Title: Protein content of the heart in chow-fed female C57BL/6 mice [1-350 of 4552]

Whole hearts were collected from young adult female C57BL/6 mice fed standard chow for five weeks. They are the healthy diet controls for a mouse model of heart failure with preserved ejection fraction, induced by a high-fat diet together with the nitric oxide synthase inhibitor L-NAME.

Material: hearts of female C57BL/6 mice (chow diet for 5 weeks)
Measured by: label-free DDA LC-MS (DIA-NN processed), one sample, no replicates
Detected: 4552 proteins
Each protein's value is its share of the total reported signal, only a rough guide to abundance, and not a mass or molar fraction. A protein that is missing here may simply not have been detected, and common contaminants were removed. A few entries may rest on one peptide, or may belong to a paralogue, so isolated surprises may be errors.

ATP synthase F(1) complex catalytic subunit beta, mitochondrial (Atp5f1b): 6.3%; Myosin regulatory light chain 2, ventricular/cardiac muscle isoform (Myl2): 5.7%; Myoglobin (Mb): 5%; Myosin-7 (Myh7/Myh6): 3.6%; ATP synthase F(1) complex subunit alpha, mitochondrial (Atp5f1a): 3.4%; Myosin light chain 3 (Myl3): 3%; Fatty acid-binding protein, heart (Fabp3): 2.2%; Aconitate hydratase, mitochondrial (Aco2): 2.2%; Troponin T, cardiac muscle (Tnnt2): 2%; Tropomyosin alpha-1 chain (Tpm1): 2%; Isocitrate dehydrogenase [NADP], mitochondrial (Idh2): 1.5%; 3-ketoacyl-CoA thiolase, mitochondrial (Acaa2): 1.5%; Creatine kinase M-type (Ckm): 1.5%.
Actin, aortic smooth muscle (Acta2/Actc1/Actg2/…): 1.3%; Creatine kinase S-type, mitochondrial (Ckmt2): 1.3%; Malate dehydrogenase, mitochondrial (Mdh2): 1.2%; Cytochrome c oxidase subunit 5A, mitochondrial (Cox5a): 1.2%; Myosin-6 (Myh6): 1.1%; Aspartate aminotransferase, mitochondrial (Got2): 1.1%; ATP synthase peripheral stalk subunit d, mitochondrial (Atp5pd): 0.87%; Beta-enolase (Eno3): 0.81%; Trifunctional enzyme subunit alpha, mitochondrial (Hadha): 0.71%; Troponin C, slow skeletal and cardiac muscles (Tnnc1): 0.71%; Malate dehydrogenase, cytoplasmic (Mdh1): 0.71%; Trifunctional enzyme subunit beta, mitochondrial (Hadhb): 0.68%; Citrate synthase, mitochondrial (Cs): 0.66%.
Troponin I, cardiac muscle (Tnni3): 0.65%; Electron transfer flavoprotein subunit alpha, mitochondrial (Etfa): 0.63%; Actin, cytoplasmic 2 (Actg1/Acta2/Actc1/…): 0.63%; Long-chain specific acyl-CoA dehydrogenase, mitochondrial (Acadl): 0.61%; Glyceraldehyde-3-phosphate dehydrogenase (Gapdh): 0.6%; Tropomyosin alpha-3 chain (Tpm3/Tpm2/Tpm1): 0.55%; Sarcoplasmic/endoplasmic reticulum calcium ATPase 2 (Atp2a2): 0.51%; Adenylate kinase isoenzyme 1 (Ak1): 0.49%; Fumarate hydratase, mitochondrial (Fh): 0.48%; Desmin (Des): 0.48%; Myosin-binding protein C, cardiac-type (Mybpc3): 0.47%; Fructose-bisphosphate aldolase A (Aldoa): 0.46%; Electron transfer flavoprotein subunit beta (Etfb): 0.45%.
Pyruvate kinase PKM (Pkm): 0.45%; ADP/ATP translocase 1 (Slc25a4): 0.41%; Stress-70 protein, mitochondrial (Hspa9): 0.41%; Hydroxyacyl-coenzyme A dehydrogenase, mitochondrial (Hadh): 0.39%; Cytochrome c oxidase subunit 5B, mitochondrial (Cox5b): 0.39%; Isocitrate dehydrogenase [NAD] subunit alpha, mitochondrial (Idh3a): 0.38%; Aspartate aminotransferase, cytoplasmic (Got1): 0.37%; Medium-chain specific acyl-CoA dehydrogenase, mitochondrial (Acadm): 0.37%; L-lactate dehydrogenase B chain (Ldhb): 0.34%; Cytochrome b-c1 complex subunit Rieske, mitochondrial (Uqcrfs1): 0.34%; Very long-chain specific acyl-CoA dehydrogenase, mitochondrial (Acadvl): 0.33%; Cytochrome c oxidase subunit 6B1 (Cox6b1): 0.33%; 2-oxoglutarate dehydrogenase complex component E1 (Ogdh): 0.32%.
Cytochrome c, somatic (Cycs): 0.32%; Cytochrome c oxidase subunit 4 isoform 1, mitochondrial (Cox4i1): 0.31%; Phosphoglycerate kinase 1 (Pgk1): 0.29%; Myosin-3 (Myh3/Myh4/Myh7/…): 0.28%; Succinate dehydrogenase [ubiquinone] iron-sulfur subunit, mitochondrial (Sdhb): 0.27%; Cytochrome b-c1 complex subunit 1, mitochondrial (Uqcrc1): 0.27%; Alpha-actinin-2 (Actn2): 0.26%; ATP synthase peripheral stalk subunit F6, mitochondrial (Atp5pf): 0.26%; Cytochrome c oxidase subunit 2 (Mtco2): 0.26%; Succinate--CoA ligase [ADP-forming] subunit beta, mitochondrial (Sucla2): 0.26%; Serotransferrin (Tf): 0.25%; Succinate dehydrogenase [ubiquinone] flavoprotein subunit, mitochondrial (Sdha): 0.25%; 60 kDa heat shock protein, mitochondrial (Hspd1): 0.25%.
Apolipoprotein A-I (Apoa1): 0.24%; ATP synthase peripheral stalk subunit OSCP, mitochondrial (Atp5po): 0.24%; Sarcalumenin (Srl): 0.24%; 10 kDa heat shock protein, mitochondrial (Hspe1): 0.22%; Alpha-crystallin B chain (Cryab): 0.22%; Cytochrome b-c1 complex subunit 7 (Uqcrb): 0.22%; NADH-ubiquinone oxidoreductase 75 kDa subunit, mitochondrial (Ndufs1): 0.22%; Acetyl-CoA acetyltransferase, mitochondrial (Acat1): 0.22%; Triosephosphate isomerase (Tpi1): 0.21%; Dihydrolipoyllysine-residue acetyltransferase component of pyruvate dehydrogenase complex, mitochondrial (Dlat): 0.21%; Delta(3,5)-Delta(2,4)-dienoyl-CoA isomerase, mitochondrial (Ech1): 0.21%; Cytochrome b-c1 complex subunit 6, mitochondrial (Uqcrh): 0.21%; Glutamine amidotransferase-like class 1 domain-containing protein 3, mitochondrial (Gatd3): 0.2%.
Pyruvate dehydrogenase E1 component subunit alpha, somatic form, mitochondrial (Pdha1): 0.2%; LIM domain-binding protein 3 (Ldb3): 0.2%; Enoyl-CoA delta isomerase 1, mitochondrial (Eci1): 0.19%; Myosin light chain 1/3, skeletal muscle isoform (Myl1/Myl3): 0.19%; Heat shock cognate 71 kDa protein (Hspa8): 0.19%; Phosphoglycerate mutase 2 (Pgam2): 0.18%; Superoxide dismutase [Cu-Zn] (Sod1): 0.18%; Dihydrolipoyl dehydrogenase, mitochondrial (Dld): 0.18%; Electron transfer flavoprotein-ubiquinone oxidoreductase, mitochondrial (Etfdh): 0.17%; 2,4-dienoyl-CoA reductase [(3E)-enoyl-CoA-producing], mitochondrial (Decr1): 0.17%; Cytochrome c oxidase subunit NDUFA4 (Ndufa4): 0.17%; Fatty acid-binding protein, adipocyte (Fabp4): 0.16%; Cytochrome c1, heme protein, mitochondrial (Cyc1): 0.16%.
Long-chain-fatty-acid--CoA ligase 1 (Acsl1): 0.16%; Superoxide dismutase [Mn], mitochondrial (Sod2): 0.16%; Titin (Ttn): 0.16%; Succinyl-CoA:3-ketoacid coenzyme A transferase 1, mitochondrial (Oxct1): 0.16%; ATP synthase F(0) complex subunit e, mitochondrial (Atp5me): 0.15%; Troponin T, slow skeletal muscle (Tnnt1/Tnnt2): 0.15%; Sarcoplasmic/endoplasmic reticulum calcium ATPase 1 (Atp2a1/Atp2a2): 0.15%; ATP synthase F(1) complex subunit gamma, mitochondrial (Atp5f1c): 0.15%; Myosin light chain 4 (Myl4/Myl3): 0.15%; Cytochrome b-c1 complex subunit 2, mitochondrial (Uqcrc2): 0.15%; ATP synthase peripheral stalk subunit b, mitochondrial (Atp5pb): 0.15%; Peroxiredoxin-5, mitochondrial (Prdx5): 0.14%; Myozenin-2 (Myoz2): 0.14%.
Beta-actin-like protein 2 (Actbl2/Actg1/Acta2/…): 0.14%; Methylmalonate-semialdehyde/malonate-semialdehyde dehydrogenase [acylating], mitochondrial (Aldh6a1): 0.14%; ATP synthase F(1) complex subunit delta, mitochondrial (Atp5f1d): 0.14%; Solute carrier family 25 member 3 (Slc25a3): 0.14%; L-lactate dehydrogenase A chain (Ldha): 0.13%; Enoyl-CoA hydratase, mitochondrial (Echs1): 0.13%; Cysteine and glycine-rich protein 3 (Csrp3): 0.12%; Elongation factor Tu, mitochondrial (Tufm): 0.12%; Glucose-6-phosphate isomerase (Gpi): 0.12%; Dihydrolipoyllysine-residue succinyltransferase component of 2-oxoglutarate dehydrogenase complex, mitochondrial (Dlst): 0.12%; NADH dehydrogenase [ubiquinone] iron-sulfur protein 8, mitochondrial (Ndufs8): 0.12%; Phosphatidylethanolamine-binding protein 1 (Pebp1): 0.12%; Succinate--CoA ligase [ADP/GDP-forming] subunit alpha, mitochondrial (Suclg1): 0.12%.
Spectrin alpha chain, non-erythrocytic 1 (Sptan1): 0.12%; Elongation factor 1-alpha 2 (Eef1a2/Eef1a1): 0.11%; Heat shock protein HSP 90-beta (Hsp90ab1): 0.11%; Endoplasmic reticulum chaperone BiP (Hspa5): 0.11%; Ferritin heavy chain (Fth1): 0.11%; Peroxiredoxin-6 (Prdx6): 0.11%; Cysteine-rich protein 2 (Crip2): 0.11%; NADH dehydrogenase [ubiquinone] iron-sulfur protein 4, mitochondrial (Ndufs4): 0.11%; Cytochrome c oxidase subunit 6C (Cox6c): 0.1%; NADH dehydrogenase [ubiquinone] flavoprotein 2, mitochondrial (Ndufv2): 0.1%; Calsequestrin-2 (Casq2): 0.1%; Glycogen phosphorylase, muscle form (Pygm): 0.1%; Vinculin (Vcl): 0.099%.
Protein NDRG2 (Ndrg2): 0.097%; Pyruvate dehydrogenase E1 component subunit beta, mitochondrial (Pdhb): 0.095%; Protein NipSnap homolog 2 (Nipsnap2): 0.094%; Short-chain specific acyl-CoA dehydrogenase, mitochondrial (Acads): 0.093%; Isovaleryl-CoA dehydrogenase, mitochondrial (Ivd): 0.091%; Histone H2B type 1-M (H2bc14/H2bu2/H2bc3/…): 0.088%; Thioredoxin-dependent peroxide reductase, mitochondrial (Prdx3): 0.087%; NADH dehydrogenase [ubiquinone] iron-sulfur protein 2, mitochondrial (Ndufs2): 0.084%; NADH dehydrogenase [ubiquinone] 1 beta subcomplex subunit 10 (Ndufb10): 0.083%; MICOS complex subunit Mic19 (Chchd3): 0.08%; Selenium-binding protein 2 (Selenbp2/Selenbp1): 0.079%; Sodium/potassium-transporting ATPase subunit alpha-1 (Atp1a1): 0.079%; Non-selective voltage-gated ion channel VDAC1 (Vdac1): 0.078%.
Carnitine O-palmitoyltransferase 1, muscle isoform (Cpt1b): 0.078%; Glutathione S-transferase Mu 1 (Gstm1): 0.077%; Carnitine O-palmitoyltransferase 2, mitochondrial (Cpt2): 0.073%; Cytoplasmic dynein 1 heavy chain 1 (Dync1h1): 0.073%; NADH dehydrogenase [ubiquinone] iron-sulfur protein 3, mitochondrial (Ndufs3): 0.073%; Aldo-keto reductase family 1 member B1 (Akr1b1): 0.072%; Myomesin-1 (Myom1): 0.072%; Parkinson disease protein 7 homolog (Park7): 0.071%; Vimentin (Vim): 0.071%; PDZ and LIM domain protein 5 (Pdlim5): 0.069%; Acyl carrier protein, mitochondrial (Ndufab1): 0.068%; Tripartite motif-containing protein 72 (Trim72): 0.067%; Myosin-4 (Myh4/Myh7/Myh1/…): 0.065%.
Alpha-enolase (Eno1): 0.065%; Carnitine O-acetyltransferase (Crat): 0.065%; Tropomyosin beta chain (Tpm2/Tpm1): 0.065%; Phosphoglucomutase-1 (Pgm1): 0.064%; Pregnancy zone protein (Pzp): 0.063%; Histone H2A type 2-B (H2ac21/H2ax): 0.062%; Ubiquinone biosynthesis protein COQ9, mitochondrial (Coq9): 0.062%; Mitochondrial 2-oxoglutarate/malate carrier protein (Slc25a11): 0.062%; Platelet glycoprotein 4 (Cd36): 0.061%; NADH dehydrogenase [ubiquinone] flavoprotein 1, mitochondrial (Ndufv1): 0.06%; Gamma-enolase (Eno2/Eno1/Eno3): 0.06%; Peptidyl-prolyl cis-trans isomerase A (Ppia): 0.058%; Adenosine 5'-monophosphoramidase HINT1 (Hint1): 0.057%.
Acetyl-coenzyme A synthetase 2-like, mitochondrial (Acss1): 0.056%; Acyl-coenzyme A thioesterase 13 (Acot13): 0.053%; NADH dehydrogenase [ubiquinone] 1 beta subcomplex subunit 8, mitochondrial (Ndufb8): 0.053%; Elongation factor 2 (Eef2): 0.053%; Heat shock protein beta-6 (Hspb6): 0.052%; Cytochrome b-c1 complex subunit 8 (Uqcrq): 0.052%; Sodium/potassium-transporting ATPase subunit beta-1 (Atp1b1): 0.051%; NADH dehydrogenase [ubiquinone] flavoprotein 3, mitochondrial (Ndufv3): 0.05%; Creatine kinase U-type, mitochondrial (Ckmt1/Ckmt2): 0.049%; Non-selective voltage-gated ion channel VDAC3 (Vdac3): 0.048%; Nucleoside diphosphate kinase B (Nme2): 0.048%; ATPase inhibitor, mitochondrial (Atp5if1): 0.048%; NADH dehydrogenase [ubiquinone] 1 alpha subcomplex subunit 7 (Ndufa7): 0.047%.
Glutathione S-transferase omega-1 (Gsto1): 0.047%; Phosphoglycerate mutase 1 (Pgam1/Pgam2): 0.046%; Nucleoside diphosphate kinase A (Nme1/Nme2): 0.046%; NADH dehydrogenase [ubiquinone] 1 alpha subcomplex subunit 10, mitochondrial (Ndufa10): 0.046%; NADH dehydrogenase [ubiquinone] 1 alpha subcomplex subunit 9, mitochondrial (Ndufa9): 0.045%; Peroxiredoxin-1 (Prdx1): 0.045%; 3-hydroxyisobutyryl-CoA hydrolase, mitochondrial (Hibch): 0.044%; Thioredoxin (Txn): 0.043%; Aldehyde dehydrogenase, mitochondrial (Aldh2): 0.043%; Galectin-1 (Lgals1): 0.043%; Carbonic anhydrase 2 (Ca2): 0.042%; Caveolae-associated protein 1 (Cavin1): 0.042%; Prosaposin (Psap): 0.042%.
NADH dehydrogenase [ubiquinone] 1 alpha subcomplex subunit 13 (Ndufa13): 0.041%; ADP-ribose glycohydrolase MACROD1 (Macrod1): 0.041%; Isocitrate dehydrogenase [NAD] subunit gamma 1, mitochondrial (Idh3g): 0.041%; Annexin A6 (Anxa6): 0.04%; Heat shock protein beta-1 (Hspb1): 0.04%; Nebulette (Nebl): 0.04%; Glycogen phosphorylase, brain form (Pygb): 0.04%; Nascent polypeptide-associated complex subunit alpha, muscle-specific form (Naca): 0.039%; Heat shock protein HSP 90-alpha (Hsp90aa1/Hsp90ab1): 0.038%; NADH dehydrogenase [ubiquinone] 1 beta subcomplex subunit 7 (Ndufb7): 0.038%; Hemoglobin subunit beta-2 (Hbb-b2): 0.038%; Protein disulfide-isomerase A3 (Pdia3): 0.038%; BAG family molecular chaperone regulator 3 (Bag3): 0.036%.
NADH dehydrogenase [ubiquinone] iron-sulfur protein 6, mitochondrial (Ndufs6): 0.036%; Four and a half LIM domains protein 2 (Fhl2): 0.035%; Cytochrome c oxidase subunit 7C, mitochondrial (Cox7c): 0.035%; ATP-dependent 6-phosphofructokinase, muscle type (Pfkm): 0.034%; Cadherin-13 (Cdh13): 0.034%; MICOS complex subunit Mic60 (Immt): 0.034%; NADH dehydrogenase [ubiquinone] 1 subunit C2 (Ndufc2): 0.033%; Histone H2A.J (H2aj/H2ac7/H2ac6/…): 0.033%; Histone H2AX (H2ax): 0.033%; D-dopachrome decarboxylase (Ddt): 0.032%; Nicotinamide phosphoribosyltransferase (Nampt): 0.032%; Dystrophin (Dmd): 0.031%; Phospholamban (Pln): 0.031%.
Propionyl-CoA carboxylase alpha chain, mitochondrial (Pcca): 0.031%; Pyruvate dehydrogenase protein X component, mitochondrial (Pdhx): 0.031%; Delta-1-pyrroline-5-carboxylate dehydrogenase, mitochondrial (Aldh4a1): 0.031%; Basigin (Bsg): 0.031%; Caveolae-associated protein 2 (Cavin2): 0.03%; 14-3-3 protein epsilon (Ywhae): 0.03%; Acyl-coenzyme A thioesterase 2, mitochondrial (Acot2): 0.03%; Acyl-coenzyme A thioesterase 1 (Acot1/Acot2): 0.03%; Annexin A5 (Anxa5): 0.029%; Heat shock protein 75 kDa, mitochondrial (Trap1): 0.029%; Inactive ADP-ribosyltransferase ARH2 (Adprhl1): 0.028%; Cadherin-2 (Cdh2): 0.028%; 3-hydroxyacyl-CoA dehydrogenase type-2 (Hsd17b10): 0.028%.
NADH dehydrogenase [ubiquinone] 1 alpha subcomplex subunit 8 (Ndufa8): 0.028%; Prelamin-A/C (Lmna): 0.028%; Macrophage migration inhibitory factor (Mif): 0.028%; Heterogeneous nuclear ribonucleoproteins A2/B1 (Hnrnpa2b1): 0.027%; Leucine-rich PPR motif-containing protein, mitochondrial (Lrpprc): 0.027%; Non-selective voltage-gated ion channel VDAC2 (Vdac2): 0.027%; Peroxiredoxin-2 (Prdx2): 0.027%; Polyubiquitin-C (Ubc/Rps27a/Ubb/…): 0.027%; GTP:AMP phosphotransferase AK3, mitochondrial (Ak3): 0.027%; Bifunctional epoxide hydrolase 2 (Ephx2): 0.026%; NADH dehydrogenase [ubiquinone] 1 beta subcomplex subunit 5, mitochondrial (Ndufb5): 0.026%; ATP synthase F(0) complex subunit 8 (Mtatp8): 0.026%; O-phosphoseryl-tRNA(Sec) selenium transferase (Sepsecs): 0.025%.
NADH dehydrogenase [ubiquinone] iron-sulfur protein 5 (Ndufs5): 0.025%; ADP/ATP translocase 2 (Slc25a5): 0.025%; Dehydrogenase/reductase SDR family member 4 (Dhrs4): 0.025%; Lactoylglutathione lyase (Glo1): 0.024%; Spectrin beta chain, non-erythrocytic 1 (Sptbn1): 0.024%; Hemopexin (Hpx): 0.024%; Hydroxysteroid dehydrogenase-like protein 2 (Hsdl2): 0.024%; Cathepsin D (Ctsd): 0.024%; Transthyretin (Ttr): 0.023%; NADH dehydrogenase [ubiquinone] 1 alpha subcomplex subunit 2 (Ndufa2): 0.022%; Acyl-CoA-binding protein (Dbi): 0.022%; Succinate dehydrogenase cytochrome b560 subunit, mitochondrial (Sdhc): 0.022%; Fatty acid-binding protein 5 (Fabp5): 0.022%.
NADH dehydrogenase [ubiquinone] 1 alpha subcomplex subunit 12 (Ndufa12): 0.021%; Ryanodine receptor 2 (Ryr2): 0.021%; Alpha-1-antitrypsin 1-2 (Serpina1b/Serpina1a/Serpina1e/…): 0.021%; Large ribosomal subunit protein P2 (Rplp2): 0.021%; Adenosine 5'-monophosphoramidase HINT2 (Hint2): 0.021%; Transitional endoplasmic reticulum ATPase (Vcp): 0.021%; Apolipoprotein A-IV (Apoa4): 0.021%; Calnexin (Canx): 0.021%; Lumican (Lum): 0.021%; Spectrin alpha chain, erythrocytic 1 (Spta1): 0.02%; Prohibitin 1 (Phb1): 0.02%; Adenosine kinase (Adk): 0.02%; Sterol carrier protein 2 (Scp2): 0.02%.
Isoleucine--tRNA ligase, mitochondrial (Iars2): 0.02%; Protein S100-A1 (S100a1): 0.02%; NADH dehydrogenase [ubiquinone] 1 alpha subcomplex subunit 6 (Ndufa6): 0.02%; NADH dehydrogenase [ubiquinone] iron-sulfur protein 7, mitochondrial (Ndufs7): 0.019%; ATP synthase F(0) complex subunit k, mitochondrial (Atp5mk): 0.019%; ATP synthase F(0) complex subunit f, mitochondrial (Atp5mf): 0.019%; NADH dehydrogenase [ubiquinone] 1 beta subcomplex subunit 11, mitochondrial (Ndufb11): 0.019%; Acyl-CoA dehydrogenase family member 10 (Acad10): 0.019%; NADH dehydrogenase [ubiquinone] 1 beta subcomplex subunit 9 (Ndufb9): 0.019%; Glutathione S-transferase kappa 1 (Gstk1): 0.018%; Filamin-A (Flna): 0.018%; Succinate--CoA ligase [GDP-forming] subunit beta, mitochondrial (Suclg2): 0.018%; Stress-induced-phosphoprotein 1 (Stip1): 0.018%.
Eukaryotic translation initiation factor 5A-2 (Eif5a2/Eif5a): 0.018%; Alpha-actinin-1 (Actn1/Actn4/Actn2/…): 0.018%; Actin, alpha skeletal muscle (Acta1): 0.018%; Cytochrome c oxidase subunit 7A1, mitochondrial (Cox7a1): 0.018%; Ubiquitin-like modifier-activating enzyme 1 (Uba1): 0.018%; Copper transport protein ATOX1 (Atox1): 0.017%; NADH dehydrogenase [ubiquinone] 1 alpha subcomplex subunit 5 (Ndufa5): 0.017%; Complement component 1 Q subcomponent-binding protein, mitochondrial (C1qbp): 0.017%; Myosin light polypeptide 6 (Myl6): 0.017%; Sepiapterin reductase (Spr): 0.017%; Glutamate dehydrogenase 1, mitochondrial (Glud1): 0.017%; Serine/threonine-protein phosphatase 2A 65 kDa regulatory subunit A alpha isoform (Ppp2r1a): 0.017%; Collagen alpha-1(I) chain (Col1a1): 0.017%.
Laminin subunit gamma-1 (Lamc1): 0.017%; 14-3-3 protein eta (Ywhah/Ywhae/Ywhab/…): 0.017%; Dystroglycan 1 (Dag1): 0.017%; Profilin-1 (Pfn1): 0.017%; Alpha-ketoglutarate dehydrogenase component 4 (Kgd4): 0.017%; Calmodulin-2 (Calm2/Calm1/Calm3): 0.017%; Isocitrate dehydrogenase [NADP] cytoplasmic (Idh1): 0.016%; Peptidyl-prolyl cis-trans isomerase F, mitochondrial (Ppif): 0.016%; Acylphosphatase-2 (Acyp2): 0.016%; Mitochondrial import inner membrane translocase subunit Tim13 (Timm13): 0.016%; Calreticulin (Calr): 0.016%; Ornithine aminotransferase, mitochondrial (Oat): 0.016%; Propionyl-CoA carboxylase beta chain, mitochondrial (Pccb): 0.016%.
Enoyl-CoA delta isomerase 2 (Eci2): 0.016%; Citramalyl-CoA lyase, mitochondrial (Clybl): 0.016%; Heat shock-related 70 kDa protein 2 (Hspa2/Hspa8): 0.015%; Ribonuclease inhibitor (Rnh1): 0.015%; Glutathione S-transferase P 2 (Gstp2/Gstp1): 0.015%; Protein disulfide-isomerase (P4hb): 0.015%; Adenylate kinase 2, mitochondrial (Ak2): 0.015%; NADH dehydrogenase [ubiquinone] 1 beta subcomplex subunit 3 (Ndufb3): 0.015%; Atypical kinase COQ8A, mitochondrial (Coq8a): 0.015%; Methionine-R-sulfoxide reductase B2, mitochondrial (Msrb2): 0.015%; Histone H4 (H4c1): 0.014%; Moesin (Msn): 0.014%; Heterogeneous nuclear ribonucleoprotein K (Hnrnpk): 0.014%.
Adenylosuccinate synthetase isozyme 1 (Adss1): 0.014%; Tubulin alpha-3 chain (Tuba3a/Tuba1b/Tuba4a/…): 0.014%; Microtubule-associated protein 4 (Map4): 0.014%; Lipoamide acyltransferase component of branched-chain alpha-keto acid dehydrogenase complex, mitochondrial (Dbt): 0.014%; Tubulin beta-4A chain (Tubb4a/Tubb4b): 0.014%; Endoplasmin (Hsp90b1): 0.014%; Creatine kinase B-type (Ckb): 0.014%; 3-hydroxyisobutyrate dehydrogenase, mitochondrial (Hibadh): 0.014%; Ubiquitin-conjugating enzyme E2 N (Ube2n): 0.014%; NADH dehydrogenase [ubiquinone] 1 beta subcomplex subunit 6 (Ndufb6): 0.013%; EH domain-containing protein 2 (Ehd2): 0.013%; Catalase (Cat): 0.013%; Filamin-C (Flnc): 0.013%.
Perilipin-4 (Plin4): 0.013%; von Willebrand factor A domain-containing protein 8 (Vwa8): 0.013%; Sarcoplasmic/endoplasmic reticulum calcium ATPase 3 (Atp2a3/Atp2a2): 0.013%; UTP--glucose-1-phosphate uridylyltransferase (Ugp2): 0.013%; Lon protease homolog, mitochondrial (Lonp1): 0.013%; Glutathione S-transferase A4 (Gsta4): 0.013%; Nexilin (Nexn): 0.013%; D-glutamate cyclase, mitochondrial (Dglucy): 0.013%; Collagen alpha-2(I) chain (Col1a2): 0.013%; WD repeat-containing protein 1 (Wdr1): 0.013%; Histone H1.3 (H1-3/H1-2): 0.012%; 14-3-3 protein gamma (Ywhag): 0.012%.

Sarcomeric proteins (myosin light chains, cardiac troponins, tropomyosin) and myoglobin sit near the top with ATP synthase, creatine kinases and fatty acid oxidation enzymes such as the mitochondrial trifunctional enzyme and long-chain acyl-CoA dehydrogenase. Albumin and hemoglobin are prominent because the tissue contains blood.